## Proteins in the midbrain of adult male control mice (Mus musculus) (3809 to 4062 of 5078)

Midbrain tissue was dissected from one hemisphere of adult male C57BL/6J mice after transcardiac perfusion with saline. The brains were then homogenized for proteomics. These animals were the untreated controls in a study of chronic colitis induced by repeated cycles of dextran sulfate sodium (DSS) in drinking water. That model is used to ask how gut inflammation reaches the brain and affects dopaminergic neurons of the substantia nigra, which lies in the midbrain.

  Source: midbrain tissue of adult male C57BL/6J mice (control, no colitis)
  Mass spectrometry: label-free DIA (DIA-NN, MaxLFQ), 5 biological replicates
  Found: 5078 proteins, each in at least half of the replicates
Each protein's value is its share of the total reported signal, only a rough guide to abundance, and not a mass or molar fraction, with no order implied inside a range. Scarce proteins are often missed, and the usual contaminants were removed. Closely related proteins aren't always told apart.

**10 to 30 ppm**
gene_name	description
Aatk	Serine/threonine-protein kinase LMTK1
Abcb1a	ATP-dependent translocase ABCB1
Adam11	Disintegrin and metalloproteinase domain-containing protein 11
Adcy5	Adenylate cyclase type 5
Ahsa2	Activator of 90 kDa heat shock protein ATPase homolog 2
Aldh3a1	Aldehyde dehydrogenase, dimeric NADP-preferring
Als2	Alsin
Ankrd13a	Ankyrin repeat domain-containing protein 13A
Ankrd27	Ankyrin repeat domain-containing protein 27
Ankrd52	Serine/threonine-protein phosphatase 6 regulatory ankyrin repeat subunit C
Ap4m1	AP-4 complex subunit mu-1
Apc2	Adenomatous polyposis coli protein 2
Arb2a	Cotranscriptional regulator ARB2A
Arhgap25	Rho GTPase-activating protein 25
Arl15	ADP-ribosylation factor-like protein 15
Armc10	Armadillo repeat-containing protein 10
Asb6	Ankyrin repeat and SOCS box protein 6
Ascc2	Activating signal cointegrator 1 complex subunit 2
Atg101	Autophagy-related protein 101
Azi2	5-azacytidine-induced protein 2
Bace1	Beta-secretase 1
Bbs7	BBSome complex member BBS7
Bicd2	Protein bicaudal D homolog 2
Bud31	Protein BUD31 homolog
Carnmt1	Carnosine N-methyltransferase
Cbx1	Chromobox protein homolog 1
Ccdc12	Coiled-coil domain-containing protein 12
Ccny	Cyclin-Y
Cdc123	Translation initiation factor eIF2 assembly protein
Chac2	Putative glutathione-specific gamma-glutamylcyclotransferase 2
Chd5	Chromodomain-helicase-DNA-binding protein 5
Chml	Rab proteins geranylgeranyltransferase component A 2
Chmp3	Charged multivesicular body protein 3
Clcn6	H(+)/Cl(-) exchange transporter 6
Cntnap5a	Contactin-associated protein like 5-1
Cobl	Protein cordon-bleu
Coprs	Coordinator of PRMT5 and differentiation stimulator
Cstpp1	Centriolar satellite-associated tubulin polyglutamylase complex regulator 1
Ctnna1	Catenin alpha-1
Cul9	Cullin-9
Cyb5r4	Cytochrome b5 reductase 4
Cyp2s1	Cytochrome P450 2S1
Daam1	Disheveled-associated activator of morphogenesis 1
Dab2	Disabled homolog 2
Dcakd	Dephospho-CoA kinase domain-containing protein
Ddx3y	ATP-dependent RNA helicase DDX3Y
Ddx50	ATP-dependent RNA helicase DDX50
Dennd11	DENN domain-containing protein 11
Dennd5a	DENN domain-containing protein 5A
Dlgap3	Disks large-associated protein 3
Dph1	2-(3-amino-3-carboxypropyl)histidine synthase subunit 1
Dus3l	tRNA-dihydrouridine(47) synthase [NAD(P)(+)]-like
Dusp12	Dual specificity protein phosphatase 12
Dync2h1	Cytoplasmic dynein 2 heavy chain 1
Dync2li1	Cytoplasmic dynein 2 light intermediate chain 1
Ears2	Nondiscriminating glutamyl-tRNA synthetase EARS2, mitochondrial
Elp6	Elongator complex protein 6
Eml3	Echinoderm microtubule-associated protein-like 3
Ep300	Histone acetyltransferase p300
Ercc3	General transcription and DNA repair factor IIH helicase/translocase subunit XPB
Exosc10	Exosome complex component 10
Exosc2	Exosome complex component RRP4
Faim	Fas apoptotic inhibitory molecule 1
Fam114a1	Protein Noxp20
Fam131b	Protein FAM131B
Fbln1	Fibulin-1
Fbxo38	F-box only protein 38
Fgfr2	Fibroblast growth factor receptor 2
Fibp	Acidic fibroblast growth factor intracellular-binding protein
Fmn2	Formin-2
Fmnl2	Formin-like protein 2
Folh1	Glutamate carboxypeptidase 2
Foxred1	FAD-dependent oxidoreductase domain-containing protein 1
Fyn	Tyrosine-protein kinase Fyn
Galc	Galactocerebrosidase
Gan	Gigaxonin
Gar1	H/ACA ribonucleoprotein complex subunit 1
Gbp2	Guanylate-binding protein 2
Gid8	Glucose-induced degradation protein 8 homolog
Gna12	Guanine nucleotide-binding protein subunit alpha-12
Golga7	Golgin subfamily A member 7
Golgb1	Golgi autoantigen, golgin subfamily b, macrogolgin 1
Gpc1	Glypican-1
Gpc5	Glypican-5
Gprasp1	G-protein coupled receptor-associated sorting protein 1
Gramd4	GRAM domain-containing protein 4
Gtpbp4	GTP-binding protein 4
H2az1/H2az2	Histone H2A.Z
Hecw2	E3 ubiquitin-protein ligase HECW2
Hemk2	Methyltransferase HEMK2
Hepacam	Hepatic and glial cell adhesion molecule
Hexa	Beta-hexosaminidase subunit alpha
Hip1	Huntingtin-interacting protein 1
Hs1bp3	HCLS1-binding protein 3
Hspa14	Heat shock 70 kDa protein 14
Ift140	Intraflagellar transport protein 140 homolog
Ift25	Intraflagellar transport protein 25 homolog
Ift74	Intraflagellar transport protein 74 homolog
Igf2r	Cation-independent mannose-6-phosphate receptor
Ik	Protein Red
Ikbkb	Inhibitor of nuclear factor kappa-B kinase subunit beta
Inpp4b	Type II inositol 3,4-bisphosphate 4-phosphatase
Ints11	Integrator complex subunit 11
Irf2bp1	Interferon regulatory factor 2-binding protein 1
Itgb1bp1	Integrin beta-1-binding protein 1
Kcnab1	Voltage-gated potassium channel subunit beta-1
Kdm3b	Lysine-specific demethylase 3B
Kdsr	3-ketodihydrosphingosine reductase
Kif1c	Kinesin-like protein KIF1C
Kif21b	Kinesin-like protein KIF21B
Kifc2	Kinesin-like protein KIFC2
Klhdc7a	Kelch domain-containing protein 7A
Kndc1	Kinase non-catalytic C-lobe domain-containing protein 1
Larp4	La-related protein 4
Lclat1	Lysocardiolipin acyltransferase 1
Ldb3	LIM domain-binding protein 3
Leo1	RNA polymerase-associated protein LEO1
Lmcd1	LIM and cysteine-rich domains protein 1
Lsm14b	Protein LSM14 homolog B
Lyrm7	Complex III assembly factor LYRM7
Maip1	m-AAA protease-interacting protein 1, mitochondrial
Map3k5	Mitogen-activated protein kinase kinase kinase 5
Map3k7	Mitogen-activated protein kinase kinase kinase 7
Map4k4	Mitogen-activated protein kinase kinase kinase kinase 4
Mapda	N6-Methyl-AMP deaminase
Mark4	MAP/microtubule affinity-regulating kinase 4
Mcm6	DNA replication licensing factor MCM6
Med4	Mediator of RNA polymerase II transcription subunit 4
Mfn2	Mitofusin-2
Mief1	Mitochondrial dynamics protein MID51
Miga2	Mitoguardin 2
Mkln1	Muskelin
Mrpl1	Large ribosomal subunit protein uL1m
Mrpl21	Large ribosomal subunit protein bL21m
Mrpl9	Large ribosomal subunit protein bL9m
Mrps11	Small ribosomal subunit protein uS11m
Mtmr6	Phosphatidylinositol-3,5-bisphosphate 3-phosphatase MTMR6
Mtres1	Mitochondrial transcription rescue factor 1
Mtrf1l	Peptide chain release factor 1-like, mitochondrial
Mtus2	Microtubule-associated tumor suppressor candidate 2 homolog
Mvd	Diphosphomevalonate decarboxylase
Myo9a	Unconventional myosin-IXa
Nab2	NGFI-A-binding protein 2
Nav1	Neuron navigator 1
Ncor2	Nuclear receptor corepressor 2
Nfat5	Nuclear factor of activated T-cells 5
Nle1	Notchless protein homolog 1
Nol4	Nucleolar protein 4
Nprl2	GATOR1 complex protein NPRL2
Nr3c1	Glucocorticoid receptor
Nt5e	5'-nucleotidase
Numa1	Nuclear mitotic apparatus protein 1
Nup160	Nuclear pore complex protein Nup160
Nup62	Nuclear pore glycoprotein p62
Nyap2	Neuronal tyrosine-phosphorylated phosphoinositide-3-kinase adapter 2
Ogfrl1	Opioid growth factor receptor-like protein 1
Olfm1	Noelin
Osbpl10	Oxysterol-binding protein-related protein 10
Osbpl11	Oxysterol-binding protein-related protein 11
Oxnad1	Oxidoreductase NAD-binding domain-containing protein 1
Parn	Poly(A)-specific ribonuclease PARN
Pcif1	mRNA (2'-O-methyladenosine-N(6)-)-methyltransferase
Pde12	2',5'-phosphodiesterase 12
Pds5a	Sister chromatid cohesion protein PDS5 homolog A
Pigs	GPI-anchor transamidase component PIGS
Pik3c2a	Phosphatidylinositol 4-phosphate 3-kinase C2 domain-containing subunit alpha
Pkn2	Serine/threonine-protein kinase N2
Plppr3	Phospholipid phosphatase-related protein type 3
Plrg1	Pleiotropic regulator 1
Poldip3	Polymerase delta-interacting protein 3
Ppp1r12b	Protein phosphatase 1 regulatory subunit 12B
Ppp1r37	Protein phosphatase 1 regulatory subunit 37
Ppp4r2	Serine/threonine-protein phosphatase 4 regulatory subunit 2
Prkaca	cAMP-dependent protein kinase catalytic subunit alpha
Prpf38a	Pre-mRNA-splicing factor 38A
Prrt1	Proline-rich transmembrane protein 1
Psme2	Proteasome activator complex subunit 2
Ptpn2	Tyrosine-protein phosphatase non-receptor type 2
Ptpn5	Tyrosine-protein phosphatase non-receptor type 5
Ptpra	Receptor-type tyrosine-protein phosphatase alpha
Ptrhd1	Putative peptidyl-tRNA hydrolase PTRHD1
Pxk	PX domain-containing protein kinase-like protein
Q8C5K5	Uncharacterized protein CXorf38 homolog
R3hdm1	R3H domain-containing 1
Rab8a	Ras-related protein Rab-8A
Rae1	mRNA export factor
Rasa3	Ras GTPase-activating protein 3
Rbfox1	RNA binding protein fox-1 homolog 1
Rbm12b2	RNA-binding protein 12B-B
Rbmxl1/Rbmx	RNA binding motif protein, X-linked-like-1
Rcsd1	CapZ-interacting protein
Retreg1	Reticulophagy regulator 1
Rgn	Regucalcin
Rims2	Regulating synaptic membrane exocytosis protein 2
Riox1	Ribosomal oxygenase 1
Rnf113a2	Ring finger protein 113A2
Rpa3	Replication protein A 14 kDa subunit
Rpap3	RNA polymerase II-associated protein 3
Rprd2	Regulation of nuclear pre-mRNA domain-containing protein 2
Rps6ka4	Ribosomal protein S6 kinase alpha-4
Rragd	Ras-related GTP-binding protein D
Rtn2	Reticulon-2
Rundc3b	RUN domain-containing protein 3B
Rxrb	Retinoic acid receptor RXR-beta
Sap130	Histone deacetylase complex subunit SAP130
Slc12a9	Solute carrier family 12 member 9
Slc38a3	Sodium-coupled neutral amino acid transporter 3
Slc4a1ap	Solute carrier family 4 (anion exchanger), member 1, adaptor protein
Slc6a5	Sodium- and chloride-dependent glycine transporter 2
Smarca5	SWI/SNF-related matrix-associated actin-dependent regulator of chromatin subfamily A member 5
Smchd1	Structural maintenance of chromosomes flexible hinge domain-containing protein 1
Smg1	Serine/threonine-protein kinase SMG1
Smg7	Nonsense-mediated mRNA decay factor SMG7
Smg8	Nonsense-mediated mRNA decay factor SMG8
Smg9	Nonsense-mediated mRNA decay factor SMG9
Smyd2	N-lysine methyltransferase SMYD2
Snw1	SNW domain-containing protein 1
Sorcs3	VPS10 domain-containing receptor SorCS3
Srpk1	SRSF protein kinase 1
Srsf11	Serine and arginine-rich-splicing factor 11
Stk3	Serine/threonine-protein kinase 3
Stom	Stomatin
Stt3a	Dolichyl-diphosphooligosaccharide--protein glycosyltransferase subunit STT3A
Synj2	Synaptojanin-2
Synpo	Synaptopodin
Syt7	Synaptotagmin-7
Tapt1	Transmembrane anterior posterior transformation protein 1
Tbc1d22b	TBC1 domain family, member 22B
Tbc1d7	TBC1 domain family member 7
Tcf25	Ribosome quality control complex subunit TCF25
Tdrd7	Tudor domain-containing protein 7
Tex264	Testis-expressed protein 264 homolog
Tfip11	Tuftelin-interacting protein 11
Tfrc	Transferrin receptor protein 1
Tgs1	Trimethylguanosine synthase
Tiam1	Rho guanine nucleotide exchange factor TIAM1
Tmem65	Transmembrane protein 65
Tomm40	Mitochondrial import receptor subunit TOM40 homolog
Trappc14	Trafficking protein particle complex subunit 14
Trim25	E3 ubiquitin/ISG15 ligase TRIM25
Trim33	E3 ubiquitin-protein ligase TRIM33
Trim44	Tripartite motif-containing protein 44
Trmt10c	tRNA methyltransferase 10 homolog C
Txnrd3	Thioredoxin reductase 3
Ubap2l	Ubiquitin-associated protein 2-like
Ufl1	E3 UFM1-protein ligase 1
Uqcrb	Cytochrome b-c1 complex subunit 7
Vamp7	Vesicle-associated membrane protein 7
Vldlr	Very low-density lipoprotein receptor
Vps9d1	VPS9 domain-containing protein 1
Wdr4	tRNA (guanine-N(7)-)-methyltransferase non-catalytic subunit WDR4
Wdr77	Methylosome protein WDR77
Zc3h15	Zinc finger CCCH domain-containing protein 15
Zfyve16	Zinc finger FYVE domain-containing protein 16